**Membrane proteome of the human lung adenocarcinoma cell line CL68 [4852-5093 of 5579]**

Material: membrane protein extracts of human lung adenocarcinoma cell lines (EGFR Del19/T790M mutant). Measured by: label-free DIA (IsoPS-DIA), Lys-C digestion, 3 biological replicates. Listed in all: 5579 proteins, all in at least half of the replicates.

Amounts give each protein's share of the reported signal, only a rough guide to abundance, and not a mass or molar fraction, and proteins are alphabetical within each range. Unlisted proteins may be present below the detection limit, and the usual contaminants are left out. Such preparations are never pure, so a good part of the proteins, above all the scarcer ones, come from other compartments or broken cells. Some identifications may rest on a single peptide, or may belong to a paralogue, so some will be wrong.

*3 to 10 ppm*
gene	protein id	protein	annotated in
AATF	Q9NY61	Protein AATF	nucleus and nucleolus
ABCA1	O95477	Phospholipid-transporting ATPase ABCA1	cell membrane and endosome
ACSF3	Q4G176	Malonate--CoA ligase ACSF3, mitochondrial	mitochondrion
AFG2A	Q8NB90	ATPase family gene 2 protein homolog A	cytoplasm and mitochondrion
AP4M1	O00189	AP-4 complex subunit mu-1	Golgi and early endosome
APOE	P02649	Apolipoprotein E	secreted and extracellular space
ARAP2	Q8WZ64	Arf-GAP with Rho-GAP domain, ANK repeat and PH domain-containing protein 2	cytoplasm
ARFGAP3	Q9NP61	ADP-ribosylation factor GTPase-activating protein 3	cytoplasm and Golgi
ARHGAP17	Q68EM7	Rho GTPase-activating protein 17	membrane and cytoplasm
ARMCX2	Q7L311	Armadillo repeat-containing X-linked protein 2	mitochondrion
ASAP1	Q9ULH1	Arf-GAP with SH3 domain, ANK repeat and PH domain-containing protein 1	cytoplasm and membrane
ATG7	O95352	Ubiquitin-like modifier-activating enzyme ATG7	cytoplasm and preautophagosomal structure
ATP6V1F	Q16864	V-type proton ATPase subunit F	cytoplasmic vesicle and secretory vesicle
B3GNT9	Q6UX72	UDP-GlcNAc:betaGal beta-1,3-N-acetylglucosaminyltransferase 9	Golgi
BLMH	Q13867	Bleomycin hydrolase	cytoplasm and cytoplasmic granule
BLOC1S1	P78537	Biogenesis of lysosome-related organelles complex 1 subunit 1	mitochondrion and cytoplasm
BRD4	O60885	Bromodomain-containing protein 4	nucleus and chromosome
C11orf52	Q96A22	Uncharacterized protein C11orf52	
C1QL2	Q7Z5L3	Complement C1q-like protein 2	secreted
C3	P01024	Complement C3	secreted and cell surface
CARHSP1	Q9Y2V2	Calcium-regulated heat-stable protein 1	cytoplasm and p-body
CARM1	Q86X55	Histone-arginine methyltransferase CARM1	nucleus and cytoplasm
CBR1	P16152	Carbonyl reductase [NADPH] 1	cytoplasm
CCDC6	Q16204	Coiled-coil domain-containing protein 6	cytoplasm and cytoskeleton
CCNB1	P14635	G2/mitotic-specific cyclin-B1	cytoplasm and nucleus
CCNT2	O60583	Cyclin-T2	cytoplasm and perinuclear region
CDC5L	Q99459	Cell division cycle 5-like protein	nucleus and cytoplasm
CDH11	P55287	Cadherin-11	cell membrane
CDK5RAP2	Q96SN8	CDK5 regulatory subunit-associated protein 2	cytoplasm and cytoskeleton
CEP131	Q9UPN4	Centrosomal protein of 131 kDa	cytoplasm and cytoskeleton
CFL2	Q9Y281	Cofilin-2	nucleus and cytoplasm
CGAS	Q8N884	Cyclic GMP-AMP synthase	nucleus and chromosome
CHD1	O14646	Chromodomain-helicase-DNA-binding protein 1	nucleus and cytoplasm
CHD2	O14647	Chromodomain-helicase-DNA-binding protein 2	nucleus
CLASP2	O75122	CLIP-associating protein 2	cytoplasm and cytoskeleton
CLDN7	O95471	Claudin-7	cell membrane and basolateral cell membrane
CLIP1	P30622	CAP-Gly domain-containing linker protein 1	cytoplasm and cytoskeleton
CLTB	P09497	Clathrin light chain B	cytoplasmic vesicle membrane and membrane
CMC1	Q7Z7K0	COX assembly mitochondrial protein homolog	mitochondrion
COASY	Q13057	Bifunctional coenzyme A synthase	cytoplasm and mitochondrion
COBLL1	Q53SF7	Cordon-bleu protein-like 1	
COL4A2	P08572	Collagen alpha-2(IV) chain	secreted and extracellular space
COMMD1	Q8N668	COMM domain-containing protein 1	nucleus and cytoplasm
CPSF1	Q10570	Cleavage and polyadenylation specificity factor subunit 1	nucleus and nucleoplasm
CROT	Q9UKG9	Peroxisomal carnitine O-octanoyltransferase	peroxisome
CT45A10/CT45A8/CT45A9/…	P0DMU9	Cancer/testis antigen family 45 member A10	nucleus
CUL3	Q13618	Cullin-3	nucleus and Golgi
DCAF11	Q8TEB1	DDB1- and CUL4-associated factor 11	
DCAF8	Q5TAQ9	DDB1- and CUL4-associated factor 8	nucleus and cytoplasm
DCUN1D3	Q8IWE4	DCN1-like protein 3	cell membrane and cytoplasm
DCUN1D5	Q9BTE7	DCN1-like protein 5	nucleus and cytoplasm
DGKA	P23743	Diacylglycerol kinase alpha	cytoplasm and cytosol
DGUOK	Q16854	Deoxyguanosine kinase, mitochondrial	mitochondrion
DIDO1	Q9BTC0	Death-inducer obliterator 1	cytoplasm and nucleus
DISP1	Q96F81	Protein dispatched homolog 1	membrane
DNASE1L1	P49184	Deoxyribonuclease-1-like 1	endoplasmic reticulum
DRG2	P55039	Developmentally-regulated GTP-binding protein 2	nucleus and cytoplasm
DSTYK	Q6XUX3	Dual serine/threonine and tyrosine protein kinase	cytoplasm and cell membrane
DTX3L	Q8TDB6	E3 ubiquitin-protein ligase DTX3L	cytoplasm and nucleus
EFNA1	P20827	Ephrin-A1	cell membrane and secreted
EFNB2	P52799	Ephrin-B2	cell membrane and cell junction
EHBP1L1	Q8N3D4	EH domain-binding protein 1-like protein 1	endosome
EIF3F	O00303	Eukaryotic translation initiation factor 3 subunit F	cytoplasm
ELP1	O95163	Elongator complex protein 1	cytoplasm and nucleus
EPB42	P16452	Protein 4.2	cell membrane and cytoplasm
EXOSC1	Q9Y3B2	Exosome complex component CSL4	nucleus and nucleolus
EXOSC8	Q96B26	Exosome complex component RRP43	cytoplasm and nucleus
FAM8A1	Q9UBU6	Protein FAM8A1	membrane
FASTKD3	Q14CZ7	FAST kinase domain-containing protein 3, mitochondrial	mitochondrion
FECH	P22830	Ferrochelatase, mitochondrial	mitochondrion
FGFR3	P22607	Fibroblast growth factor receptor 3	cell membrane and cytoplasmic vesicle
FKBP15	Q5T1M5	FK506-binding protein 15	cytoplasm and cell projection
FMNL1	O95466	Formin-like protein 1	cytoplasm and cell membrane
FMO5	P49326	Flavin-containing monooxygenase 5	microsome membrane and endoplasmic reticulum
FRRS1	Q6ZNA5	Ferric-chelate reductase 1	membrane
GEMIN4	P57678	Gem-associated protein 4	cytoplasm and nucleus
GIT1	Q9Y2X7	ARF GTPase-activating protein GIT1	cytoplasm and synapse
GLDC	P23378	Glycine dehydrogenase (decarboxylating), mitochondrial	mitochondrion
GNE	Q9Y223	Bifunctional UDP-N-acetylglucosamine 2-epimerase/N-acetylmannosamine kinase	cytoplasm and cytosol
GNPNAT1	Q96EK6	Glucosamine 6-phosphate N-acetyltransferase	Golgi and endosome membrane
GPC6	Q9Y625	Glypican-6	cell membrane and secreted
GPRC5B	Q9NZH0	G-protein coupled receptor family C group 5 member B	cell membrane and cytoplasmic vesicle membrane
GTF2H4	Q92759	General transcription factor IIH subunit 4	nucleus
GTF3C4	Q9UKN8	General transcription factor 3C polypeptide 4	nucleus
HAS2	Q92819	Hyaluronan synthase 2	cell membrane and endoplasmic reticulum
HDGFL2	Q7Z4V5	Hepatoma-derived growth factor-related protein 2	nucleus and cytoplasm
HEATR5B	Q9P2D3	HEAT repeat-containing protein 5B	cytoplasm and perinuclear region
HECTD1	Q9ULT8	E3 ubiquitin-protein ligase HECTD1	
HELZ2	Q9BYK8	3'-5' exoribonuclease HELZ2	cytoplasm
HMMR	O75330	Hyaluronan mediated motility receptor	cell surface and cytoplasm
HPS3	Q969F9	BLOC-2 complex member HPS3	cytoplasm and cytosol
HSPBP1	Q9NZL4	Hsp70-binding protein 1	
HTRA1	Q92743	Serine protease HTRA1	cell membrane and secreted
HTRA2	O43464	Serine protease HTRA2, mitochondrial	mitochondrion and endoplasmic reticulum
IL17RA	Q96F46	Interleukin-17 receptor A	cell membrane and secreted
INO80	Q9ULG1	Chromatin-remodeling ATPase INO80	cytoplasm and nucleus
INPP1	P49441	Inositol polyphosphate 1-phosphatase	
INTS6	Q9UL03	Integrator complex subunit 6	nucleus and chromosome
IRF2BPL	Q9H1B7	Probable E3 ubiquitin-protein ligase IRF2BPL	nucleus
ITGA9	Q13797	Integrin alpha-9	membrane
IVL	P07476	Involucrin	cytoplasm
KIFC1	Q9BW19	Kinesin-like protein KIFC1	nucleus and cytoplasm
KLHDC7A	Q5VTJ3	Kelch domain-containing protein 7A	membrane
LIG1	P18858	DNA ligase 1	nucleus
LRRFIP2	Q9Y608	Leucine-rich repeat flightless-interacting protein 2	
MAGI1	Q96QZ7	Membrane-associated guanylate kinase, WW and PDZ domain-containing protein 1	cell junction and tight junction
MAN1C1	Q9NR34	Mannosyl-oligosaccharide 1,2-alpha-mannosidase IC	Golgi
MANBAL	Q9NQG1	Protein MANBAL	membrane
MAP7	Q14244	Ensconsin	cytoplasm and perinuclear region
MAP7D1	Q3KQU3	MAP7 domain-containing protein 1	cytoplasm and cytoskeleton
MAPK8IP3	Q9UPT6	C-Jun-amino-terminal kinase-interacting protein 3	cytoplasm and Golgi
MAPKAP1	Q9BPZ7	Target of rapamycin complex 2 subunit MAPKAP1	cell membrane and endoplasmic reticulum
MBD4	O95243	Methyl-CpG-binding domain protein 4	nucleus
MCTS1	Q9ULC4	Malignant T-cell-amplified sequence 1	cytoplasm
MDFI	Q99750	MyoD family inhibitor	nucleus and cytoplasm
MICAL2	O94851	[F-actin]-monooxygenase MICAL2	nucleus and cytoplasm
MIOS	Q9NXC5	GATOR2 complex protein MIOS	lysosome
MISP	Q8IVT2	Mitotic interactor and substrate of PLK1	cell junction and focal adhesion
MON1B	Q7L1V2	Vacuolar fusion protein MON1 homolog B	
MORF4L2	Q15014	Mortality factor 4-like protein 2	nucleus
MRPS25	P82663	Small ribosomal subunit protein mS25	mitochondrion
MUC20	Q8N307	Mucin-20	secreted and apical cell membrane
MUC5B	Q9HC84	Mucin-5B	secreted
NAA35	Q5VZE5	N-alpha-acetyltransferase 35, NatC auxiliary subunit	cytoplasm
NAAA	Q02083	N-acylethanolamine-hydrolyzing acid amidase	lysosome and membrane
NCKIPSD	Q9NZQ3	NCK-interacting protein with SH3 domain	nucleus
NDUFA2	O43678	NADH dehydrogenase [ubiquinone] 1 alpha subcomplex subunit 2	mitochondrion
NFKB2	Q00653	Nuclear factor NF-kappa-B p100 subunit	nucleus and cytoplasm
NID1	P14543	Nidogen-1	secreted and extracellular space
NIPAL3	Q6P499	NIPA-like protein 3	membrane
NKTR	P30414	NK-tumor recognition protein	cell membrane
NME6	O75414	Nucleoside diphosphate kinase 6	
NOB1	Q9ULX3	RNA-binding protein NOB1	nucleus
NOL10	Q9BSC4	Nucleolar protein 10	nucleus and nucleolus
NOTCH1	P46531	Neurogenic locus notch homolog protein 1	cell membrane and late endosome membrane
NRBP1	Q9UHY1	Nuclear receptor-binding protein	cytoplasm and cell cortex
NUF2	Q9BZD4	Kinetochore protein Nuf2	nucleus and chromosome
NUP98	P52948	Nuclear pore complex protein Nup98-Nup96	nucleus and nuclear pore complex
OCRL	Q01968	Inositol polyphosphate 5-phosphatase OCRL	cytoplasmic vesicle and phagosome membrane
ODF2	Q5BJF6	Outer dense fiber protein 2	cytoplasm and cytoskeleton
OPTN	Q96CV9	Optineurin	cytoplasm and perinuclear region
OXNAD1	Q96HP4	Oxidoreductase NAD-binding domain-containing protein 1	
PALM2AKAP2	Q9Y2D5	PALM2-AKAP2 fusion protein	apical cell membrane
PARP4	Q9UKK3	Protein mono-ADP-ribosyltransferase PARP4	cytoplasm and nucleus
PAXIP1	Q6ZW49	PAX-interacting protein 1	nucleus and chromosome
PBDC1	Q9BVG4	Protein PBDC1	
PDE5A	O76074	cGMP-specific 3',5'-cyclic phosphodiesterase	
PDLIM5	Q96HC4	PDZ and LIM domain protein 5	postsynaptic density and presynapse
PEG10	Q86TG7	Retrotransposon-derived protein PEG10	extracellular vesicle membrane and cytoplasm
PEX19	P40855	Peroxisomal biogenesis factor 19	cytoplasm and peroxisome
PHLDB2	Q86SQ0	Pleckstrin homology-like domain family B member 2	cytoplasm and cell cortex
PHYH	O14832	Phytanoyl-CoA dioxygenase, peroxisomal	peroxisome
PITPNM1	O00562	Membrane-associated phosphatidylinositol transfer protein 1	cytoplasm and Golgi
PKMYT1	Q99640	Membrane-associated tyrosine- and threonine-specific cdc2-inhibitory kinase	endoplasmic reticulum and Golgi
PLEKHA2	Q9HB19	Pleckstrin homology domain-containing family A member 2	cytoplasm and cell membrane
PLEKHA7	Q6IQ23	Pleckstrin homology domain-containing family A member 7	cell junction and adherens junction
PLXNA3	P51805	Plexin-A3	cell membrane
POC5	Q8NA72	Centrosomal protein POC5	cytoplasm and cytoskeleton
POGLUT1	Q8NBL1	Protein O-glucosyltransferase 1	endoplasmic reticulum
POMT2	Q9UKY4	Protein O-mannosyl-transferase 2	endoplasmic reticulum
PPP4R3B	Q5MIZ7	Serine/threonine-protein phosphatase 4 regulatory subunit 3B	cytoplasm and cytoskeleton
PRIM2	P49643	DNA primase large subunit	
PRKCZ	Q05513	Protein kinase C zeta type	cytoplasm and endosome
PRMT3	O60678	Protein arginine N-methyltransferase 3	cytoplasm and cytosol
PROSER2	Q86WR7	Proline and serine-rich protein 2	
PRSS21	Q9Y6M0	Testisin	cell membrane
PTBP3	O95758	Polypyrimidine tract-binding protein 3	
PTMS	P20962	Parathymosin	
PUS7	Q96PZ0	Pseudouridylate synthase 7 homolog	nucleus
RAE1	P78406	mRNA export factor RAE1	cytoplasm and nucleus
RALBP1	Q15311	RalA-binding protein 1	cell membrane and cytoplasm
RB1	P06400	Retinoblastoma-associated protein	nucleus and cytoplasm
RB1CC1	Q8TDY2	RB1-inducible coiled-coil protein 1	nucleus and cytoplasm
RBBP6	Q7Z6E9	E3 ubiquitin-protein ligase RBBP6	nucleus and nucleolus
RELT	Q969Z4	Tumor necrosis factor receptor superfamily member 19L	cell membrane and cytoplasm
RIN1	Q13671	Ras and Rab interactor 1	cytoplasm and membrane
RNF114	Q9Y508	E3 ubiquitin-protein ligase RNF114	cytoplasm and nucleus
RNFT2	Q96EX2	E3 ubiquitin-protein ligase RNFT2	membrane
RTF1	Q92541	RNA polymerase-associated protein RTF1 homolog	nucleus and nucleoplasm
SAMD9	Q5K651	Sterile alpha motif domain-containing protein 9	cytoplasm
SCEL	O95171	Sciellin	cytoplasm and membrane
SEH1L	Q96EE3	Nucleoporin SEH1	chromosome and centromere
SENP3	Q9H4L4	Sentrin-specific protease 3	nucleus and nucleolus
SEPHS1	P49903	Selenide, water dikinase 1	cell membrane and nucleus
SERINC2	Q96SA4	Serine incorporator 2	cell membrane
SETD1A	O15047	Histone-lysine N-methyltransferase SETD1A	nucleus and chromosome
SH2D4A	Q9H788	SH2 domain-containing protein 4A	cytoplasm
SH3BGRL2	Q9UJC5	SH3 domain-binding glutamic acid-rich-like protein 2	nucleus
SH3GLB1	Q9Y371	Endophilin-B1	cytoplasm and Golgi
SLC10A4	Q96EP9	Sodium/bile acid cotransporter 4	cell membrane
SLC36A4	Q6YBV0	Neutral amino acid uniporter 4	lysosome
SLCO3A1	Q9UIG8	Solute carrier organic anion transporter family member 3A1	basolateral cell membrane and apical cell membrane
SMARCAL1	Q9NZC9	SWI/SNF-related matrix-associated actin-dependent regulator of chromatin subfamily A-like protein 1	nucleus
SMO	Q99835	Protein smoothened	cell membrane and cell projection
SMURF2	Q9HAU4	E3 ubiquitin-protein ligase SMURF2	nucleus and cytoplasm
SNRPC	P09234	U1 small nuclear ribonucleoprotein C	nucleus
SPAST	Q9UBP0	Spastin	membrane and endoplasmic reticulum
SPOCK1	Q08629	Testican-1	secreted and extracellular space
SRGAP1	Q7Z6B7	SLIT-ROBO Rho GTPase-activating protein 1	
SRPX2	O60687	Sushi repeat-containing protein SRPX2	secreted and cytoplasm
STAT5B	P51692	Signal transducer and activator of transcription 5B	cytoplasm and nucleus
SYNJ2	O15056	Synaptojanin-2	cytoplasm and cell membrane
TADA1	Q96BN2	Transcriptional adapter 1	nucleus
TAF2	Q6P1X5	Transcription initiation factor TFIID subunit 2	nucleus
TAX1BP3	O14907	Tax1-binding protein 3	cytoplasm and nucleus
TBC1D8B	Q0IIM8	TBC1 domain family member 8B	cytoplasm and cytosol
TGFBRAP1	Q8WUH2	Transforming growth factor-beta receptor-associated protein 1	cytoplasm and early endosome
TLE1	Q04724	Transducin-like enhancer protein 1	nucleus
TMBIM1	Q969X1	Protein lifeguard 3	membrane and lysosome
TMEM132A	Q24JP5	Transmembrane protein 132A	Golgi and endoplasmic reticulum
TMEM14A	Q9Y6G1	Transmembrane protein 14A	mitochondrion and endoplasmic reticulum
TMEM209	Q96SK2	Transmembrane protein 209	membrane and nucleus
TMSB4X	P62328	Thymosin beta-4	cytoplasm and cytoskeleton
TNS4	Q8IZW8	Tensin-4	cell junction and focal adhesion
TOM1	O60784	Target of Myb1 membrane trafficking protein	cytoplasm and endosome membrane
TRIOBP	Q9H2D6	TRIO and F-actin-binding protein	nucleus and cytoplasm
TSPAN4	O14817	Tetraspanin-4	cell membrane
TSR1	Q2NL82	Pre-rRNA-processing protein TSR1 homolog	nucleus and nucleolus
TTF1	Q15361	Transcription termination factor 1	nucleus and nucleolus
TTI2	Q6NXR4	TELO2-interacting protein 2	
TTK	P33981	Dual specificity protein kinase TTK	
TYK2	P29597	Non-receptor tyrosine-protein kinase TYK2	
UAP1	Q16222	UDP-N-acetylhexosamine pyrophosphorylase	cytoplasm and cytosol
UBE2L6	O14933	Ubiquitin/ISG15-conjugating enzyme E2 L6	
UBE2Q1/UBE2Q2	Q7Z7E8	Ubiquitin-conjugating enzyme E2 Q1	nucleus and cell projection
UBLCP1	Q8WVY7	Ubiquitin-like domain-containing CTD phosphatase 1	nucleus
USP15	Q9Y4E8	Ubiquitin carboxyl-terminal hydrolase 15	cytoplasm and nucleus
USP46	P62068	Ubiquitin carboxyl-terminal hydrolase 46	cytoplasm
UTP14A	Q9BVJ6	U3 small nucleolar RNA-associated protein 14 homolog A	nucleus and nucleolus
VAV2	P52735	Guanine nucleotide exchange factor VAV2	
VPS33A	Q96AX1	Vacuolar protein sorting-associated protein 33A	cytoplasmic vesicle and late endosome membrane
WDR12	Q9GZL7	Ribosome biogenesis protein WDR12	nucleus and nucleolus
WDR43	Q15061	WD repeat-containing protein 43	nucleus and nucleolus
WDR48	Q8TAF3	WD repeat-containing protein 48	nucleus and cytoplasm
WDR5	P61964	WD repeat-containing protein 5	nucleus
YTHDC2	Q9H6S0	3'-5' RNA helicase YTHDC2	cytoplasm and perinuclear region
YTHDF2	Q9Y5A9	YTH domain-containing family protein 2	cytoplasm and cytosol
ZC3H18	Q86VM9	Zinc finger CCCH domain-containing protein 18	nucleus
ZC3H4	Q9UPT8	Zinc finger CCCH domain-containing protein 4	chromosome
ZC3HC1	Q86WB0	Zinc finger C3HC-type protein 1	nucleus
ZNF512	Q96ME7	Zinc finger protein 512	nucleus
ZPR1	O75312	Zinc finger protein ZPR1	nucleus and nucleolus